# PPM1F, Protein phosphatase, Mg2+/Mn2+ dependent 1F, Cavia porcellus

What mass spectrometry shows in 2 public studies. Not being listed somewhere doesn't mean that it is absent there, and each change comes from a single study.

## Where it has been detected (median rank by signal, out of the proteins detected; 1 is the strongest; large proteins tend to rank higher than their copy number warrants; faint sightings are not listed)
- choroid: no. 1200 of 6700 (1 study)
- cochlea: no. 580 of 1300 (1 study)
- sclera: no. 2000 of 6100 (1 study)
- retina: no. 3100 of 6600 (1 study)